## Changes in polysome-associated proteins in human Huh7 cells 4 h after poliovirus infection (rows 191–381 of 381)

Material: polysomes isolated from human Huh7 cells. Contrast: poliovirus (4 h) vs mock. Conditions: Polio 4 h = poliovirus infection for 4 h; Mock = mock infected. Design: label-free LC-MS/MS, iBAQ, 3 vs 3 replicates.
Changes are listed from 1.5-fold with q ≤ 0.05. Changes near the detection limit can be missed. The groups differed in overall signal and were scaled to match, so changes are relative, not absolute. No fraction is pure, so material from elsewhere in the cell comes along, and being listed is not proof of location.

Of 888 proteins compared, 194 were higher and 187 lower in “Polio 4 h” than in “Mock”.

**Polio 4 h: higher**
gene,protein name,fold,q
SRSF6,Serine/arginine-rich splicing factor 6,3-fold,0.0004
LPGAT1,Acyl-CoA:lysophosphatidylglycerol acyltransferase 1,2.9-fold,0.03
NOP53,Ribosome biogenesis protein NOP53,2.9-fold,0.04
DHX9,ATP-dependent RNA helicase A,2.9-fold,0.0005
PTBP3,Polypyrimidine tract-binding protein 3,2.8-fold,0.006
HTRA3,Serine protease HTRA3,2.8-fold,0.001
RNPS1,RNA-binding protein with serine-rich domain 1,2.8-fold,0.0007
THOC1,THO complex subunit 1,2.8-fold,0.02
RSL1D1,Ribosomal L1 domain-containing protein 1,2.7-fold,0.0002
SQSTM1,Sequestosome-1,2.7-fold,0.0005
STOM,Stomatin,2.6-fold,0.002
DDX50,ATP-dependent RNA helicase DDX50,2.6-fold,0.002
H2AC6/H2AC25/H2AC4,Histone H2A type 1-C,2.6-fold,0.04
GAR1,H/ACA ribonucleoprotein complex subunit 1,2.6-fold,0.002
FBL,rRNA 2'-O-methyltransferase fibrillarin,2.5-fold,0.01
EHD1,EH domain-containing protein 1,2.5-fold,0.02
HSPA1B/HSPA1A,Heat shock 70 kDa protein 1B,2.5-fold,0.0007
ACADVL/COMP,"Very long-chain specific acyl-CoA dehydrogenase, mitochondrial",2.5-fold,0.02
BAG2,BAG family molecular chaperone regulator 2,2.5-fold,0.0002
SF3B6,Splicing factor 3B subunit 6,2.4-fold,0.02
DDX21,Nucleolar RNA helicase 2,2.4-fold,0.0004
TOP2A,DNA topoisomerase 2-alpha,2.4-fold,0.02
ALYREF,THO complex subunit 4,2.4-fold,0.0007
DDX18,ATP-dependent RNA helicase DDX18,2.4-fold,0.0007
EEF2,Elongation factor 2,2.3-fold,0.002
BRIX1,Ribosome biogenesis protein BRX1 homolog,2.3-fold,0.0007
NOP2,28S rRNA (cytosine(4447)-C(5))-methyltransferase,2.3-fold,0.001
MVB12A,Multivesicular body subunit 12A,2.3-fold,0.01
LRRC59,Leucine-rich repeat-containing protein 59,2.2-fold,0.001
SMPD4,Sphingomyelin phosphodiesterase 4,2.2-fold,0.05
SNURF,SNRPN upstream reading frame protein,2.2-fold,0.03
SNU13,NHP2-like protein 1,2.2-fold,0.002
PRPF40A,Pre-mRNA-processing factor 40 homolog A,2.2-fold,0.01
RRP15,RRP15-like protein,2.2-fold,0.005
FASN,Fatty acid synthase,2.2-fold,0.02
HNRNPA0,Heterogeneous nuclear ribonucleoprotein A0,2.2-fold,0.002
FKBP11,Peptidyl-prolyl cis-trans isomerase FKBP11,2.2-fold,0.004
SYNCRIP,Heterogeneous nuclear ribonucleoprotein Q,2.2-fold,0.0006
CTCF,Transcriptional repressor CTCF,2.1-fold,0.008
ALDH1A1,Aldehyde dehydrogenase 1A1,2.1-fold,0.003
TOP1,DNA topoisomerase 1,2.1-fold,0.0008
HSD17B4,Peroxisomal multifunctional enzyme type 2,2.1-fold,0.01
KTN1,Kinectin,2.1-fold,0.001
RBM28,RNA-binding protein 28,2.1-fold,0.006
DDX39B,Spliceosome RNA helicase DDX39B,2.1-fold,0.002
REEP6/PGAM5,Receptor expression-enhancing protein 6,2-fold,0.003
DDX27,Probable ATP-dependent RNA helicase DDX27,2-fold,0.01
ALDH3A2,Aldehyde dehydrogenase family 3 member A2,2-fold,0.03
SNRPA,U1 small nuclear ribonucleoprotein A,2-fold,0.008
CSNK1D/IDH2,Casein kinase I isoform delta,2-fold,0.02
DDX52,Probable ATP-dependent RNA helicase DDX52,2-fold,0.01
NMNAT1,Nicotinamide/nicotinic acid mononucleotide adenylyltransferase 1,2-fold,0.005
TMPO,"Lamina-associated polypeptide 2, isoforms beta/gamma",1.9-fold,0.004
ILF3,Interleukin enhancer-binding factor 3,1.9-fold,0.006
FTSJ3,pre-rRNA 2'-O-ribose RNA methyltransferase FTSJ3,1.9-fold,0.005
FDFT1,Squalene synthase,1.9-fold,0.01
HNRNPU,Heterogeneous nuclear ribonucleoprotein U,1.9-fold,0.002
HNRNPA1/HNRNPA1L2,Heterogeneous nuclear ribonucleoprotein A1,1.9-fold,0.001
DDX24,ATP-dependent RNA helicase DDX24,1.9-fold,0.003
TMX2,Thioredoxin-related transmembrane protein 2,1.9-fold,0.004
SNRNP200,U5 small nuclear ribonucleoprotein 200 kDa helicase,1.9-fold,0.003
HNRNPUL1,Heterogeneous nuclear ribonucleoprotein U-like protein 1,1.9-fold,0.006
CRB1,Protein crumbs homolog 1,1.9-fold,0.03
DHCR24,Delta(24)-sterol reductase,1.9-fold,0.03
SSB,Lupus La protein,1.9-fold,0.008
PRPF8,Pre-mRNA-processing-splicing factor 8,1.9-fold,0.005
HNRNPD,Heterogeneous nuclear ribonucleoprotein D0,1.9-fold,0.002
ESD,S-formylglutathione hydrolase,1.9-fold,0.003
SRSF5,Serine/arginine-rich splicing factor 5,1.9-fold,0.006
EBNA1BP2,Probable rRNA-processing protein EBP2,1.9-fold,0.003
TWNK/IL4I1,Twinkle mtDNA helicase,1.8-fold,0.04
HSPA8,Heat shock cognate 71 kDa protein,1.8-fold,0.002
CANX,Calnexin,1.8-fold,0.004
RBM34,RNA-binding protein 34,1.8-fold,0.007
EFTUD2,116 kDa U5 small nuclear ribonucleoprotein component,1.8-fold,0.004
RRP1B,Ribosomal RNA processing protein 1 homolog B,1.8-fold,0.01
CKAP4,Cytoskeleton-associated protein 4,1.8-fold,0.02
RAB2A,Ras-related protein Rab-2A,1.8-fold,0.02
EIF4A3,Eukaryotic initiation factor 4A-III,1.7-fold,0.03
USP39,Ubiquitin carboxyl-terminal hydrolase 39,1.7-fold,0.006
HP1BP3,Heterochromatin protein 1-binding protein 3,1.7-fold,0.003
STRBP,Spermatid perinuclear RNA-binding protein,1.7-fold,0.009
TMCO1,Calcium load-activated calcium channel,1.7-fold,0.04
SNRPC,U1 small nuclear ribonucleoprotein C,1.7-fold,0.02
GAPDH,Glyceraldehyde-3-phosphate dehydrogenase,1.7-fold,0.005
PRKRA,Interferon-inducible double-stranded RNA-dependent protein kinase activator A,1.6-fold,0.02
QARS1,Glutamine--tRNA ligase,1.6-fold,0.009
RTN4,Reticulon-4,1.6-fold,0.02
MAP4,Microtubule-associated protein 4,1.6-fold,0.04
NOL6,Nucleolar protein 6,1.6-fold,0.02
DDX23,Probable ATP-dependent RNA helicase DDX23,1.6-fold,0.01
SSR4,Translocon-associated protein subunit delta,1.6-fold,0.02
FUS,RNA-binding protein FUS,1.6-fold,0.02
YBX1,Y-box-binding protein 1,1.5-fold,0.01
IGF2BP1,Insulin-like growth factor 2 mRNA-binding protein 1,1.5-fold,0.005
HS2ST1,Heparan sulfate 2-O-sulfotransferase 1,1.5-fold,0.04
IGF2BP2,Insulin-like growth factor 2 mRNA-binding protein 2,1.5-fold,0.03
PCBP1,Poly(rC)-binding protein 1,1.5-fold,0.04

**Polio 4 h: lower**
gene,protein name,fold,q
LYAR,Cell growth-regulating nucleolar protein,2.5-fold,0.001
EIF3L,Eukaryotic translation initiation factor 3 subunit L,2.5-fold,0.03
RACK1,Small ribosomal subunit protein RACK1,2.5-fold,0.001
RPS9,Small ribosomal subunit protein uS4,2.5-fold,0.006
SND1,Staphylococcal nuclease domain-containing protein 1,2.4-fold,0.0005
F7,Coagulation factor VII,2.4-fold,0.0008
RPS12,Small ribosomal subunit protein eS12,2.4-fold,0.0002
SLC39A14,Metal cation symporter ZIP14,2.4-fold,0.003
YWHAG,14-3-3 protein gamma,2.4-fold,0.004
MCM2,DNA replication licensing factor MCM2,2.4-fold,0.007
MAP1A,Microtubule-associated protein 1A,2.3-fold,0.01
RPL18A,Large ribosomal subunit protein eL20,2.3-fold,0.02
LARP4B,La-related protein 4B,2.3-fold,0.02
RACGAP1,Rac GTPase-activating protein 1,2.3-fold,0.008
EIF3G,Eukaryotic translation initiation factor 3 subunit G,2.3-fold,0.009
RPL35A,Large ribosomal subunit protein eL33,2.3-fold,0.01
RPS16,Small ribosomal subunit protein uS9,2.3-fold,0.008
DNAJC13,DnaJ homolog subfamily C member 13,2.2-fold,0.03
PA2G4,Proliferation-associated protein 2G4,2.2-fold,0.0005
NAP1L1,Nucleosome assembly protein 1-like 1,2.2-fold,0.02
RPL13A,Large ribosomal subunit protein uL13,2.2-fold,0.01
MOV10,Helicase MOV-10,2.2-fold,0.003
MYL6,Myosin light polypeptide 6,2.2-fold,0.007
RPS15A,Small ribosomal subunit protein uS8,2.2-fold,0.0007
VIM,Vimentin,2.2-fold,0.002
RPS21,Small ribosomal subunit protein eS21,2.1-fold,0.006
RPS3A,Small ribosomal subunit protein eS1,2.1-fold,0.004
EEF1G,Elongation factor 1-gamma,2.1-fold,0.003
RBBP7,Histone-binding protein RBBP7,2.1-fold,0.02
EIF4G1,Eukaryotic translation initiation factor 4 gamma 1,2.1-fold,0.004
NES,Nestin,2.1-fold,0.02
TUBB8,Tubulin beta-8 chain,2.1-fold,0.006
RPL39P5/RPL39,Putative ribosomal protein eL39-like 5,2.1-fold,0.01
DHX29,ATP-dependent RNA helicase DHX29,2.1-fold,0.009
GYG1,Glycogenin-1,2-fold,0.007
RPL17,Large ribosomal subunit protein uL22,2-fold,0.02
RBBP4,Histone-binding protein RBBP4,2-fold,0.02
SERBP1,SERPINE1 mRNA-binding protein 1,2-fold,0.002
IMMT,MICOS complex subunit MIC60,2-fold,0.03
ERLIN2,Erlin-2,2-fold,0.002
MSMO1,Methylsterol monooxygenase 1,2-fold,0.01
HNRNPDL,Heterogeneous nuclear ribonucleoprotein D-like,2-fold,0.008
RPL3,Large ribosomal subunit protein uL3,1.9-fold,0.008
ATAD3A,ATPase family AAA domain-containing protein 3A,1.9-fold,0.005
RPS18,Small ribosomal subunit protein uS13,1.9-fold,0.01
FAU,Ubiquitin-like FUBI-ribosomal protein eS30 fusion protein,1.9-fold,0.04
ABCD3,ATP-binding cassette sub-family D member 3,1.9-fold,0.007
VDAC3,Non-selective voltage-gated ion channel VDAC3,1.9-fold,0.002
RPL22,Large ribosomal subunit protein eL22,1.9-fold,0.02
RPS8,Small ribosomal subunit protein eS8,1.9-fold,0.003
GGA1/STOML2,ADP-ribosylation factor-binding protein GGA1,1.9-fold,0.02
RPL19,Large ribosomal subunit protein eL19,1.9-fold,0.03
RPS29,Small ribosomal subunit protein uS14,1.8-fold,0.02
RPL31,Large ribosomal subunit protein eL31,1.8-fold,0.0007
RPS19,Small ribosomal subunit protein eS19,1.8-fold,0.002
SRP9,Signal recognition particle 9 kDa protein,1.8-fold,0.01
RPS2,Small ribosomal subunit protein uS5,1.8-fold,0.004
RPS10,Small ribosomal subunit protein eS10,1.8-fold,0.003
RPS20,Small ribosomal subunit protein uS10,1.8-fold,0.01
PABPC4,Polyadenylate-binding protein 4,1.8-fold,0.003
NDUFA4,Cytochrome c oxidase subunit NDUFA4,1.8-fold,0.02
EEF1D,Elongation factor 1-delta,1.8-fold,0.02
RPS25,Small ribosomal subunit protein eS25,1.7-fold,0.02
EIF3I,Eukaryotic translation initiation factor 3 subunit I,1.7-fold,0.02
PABPC1,Polyadenylate-binding protein 1,1.7-fold,0.006
PEG10,Retrotransposon-derived protein PEG10,1.7-fold,0.005
RPS6,Small ribosomal subunit protein eS6,1.7-fold,0.004
RPL10,Large ribosomal subunit protein uL16,1.7-fold,0.02
RPS17,Small ribosomal subunit protein eS17,1.7-fold,0.006
RPS13,Small ribosomal subunit protein uS15,1.7-fold,0.006
RPL18,Large ribosomal subunit protein eL18,1.7-fold,0.04
RPL13,Large ribosomal subunit protein eL13,1.7-fold,0.006
HIGD1A/CLEC11A,"HIG1 domain family member 1A, mitochondrial",1.7-fold,0.009
RPL30,Large ribosomal subunit protein eL30,1.6-fold,0.005
VDAC1,Non-selective voltage-gated ion channel VDAC1,1.6-fold,0.008
PRKCB/KRT8,Protein kinase C beta type,1.6-fold,0.002
RPS28,Small ribosomal subunit protein eS28,1.6-fold,0.007
B4DLN1,Mitochondrial dicarboxylate carrier,1.6-fold,0.01
RPL28,Large ribosomal subunit protein eL28,1.6-fold,0.008
ERLIN1,Erlin-1,1.6-fold,0.02
ATP1A1,Sodium/potassium-transporting ATPase subunit alpha-1,1.6-fold,0.02
RPLP0/RPLP0P6,Large ribosomal subunit protein uL10,1.6-fold,0.003
RPL23A,Large ribosomal subunit protein uL23,1.6-fold,0.008
RGPD3/RGPD4/RGPD8/…,RanBP2-like and GRIP domain-containing protein 3,1.6-fold,0.04
SLC25A5,ADP/ATP translocase 2,1.6-fold,0.01
RPL23,Large ribosomal subunit protein uL14,1.6-fold,0.02
DDX5,Probable ATP-dependent RNA helicase DDX5,1.6-fold,0.007
RPL15,Large ribosomal subunit protein eL15,1.6-fold,0.04
FLNA,Filamin-A,1.6-fold,0.03
RPS3,Small ribosomal subunit protein uS3,1.6-fold,0.01
RPL7,Large ribosomal subunit protein uL30,1.5-fold,0.02
SMN1,Survival motor neuron protein,1.5-fold,0.009
RPL4,Large ribosomal subunit protein uL4,1.5-fold,0.04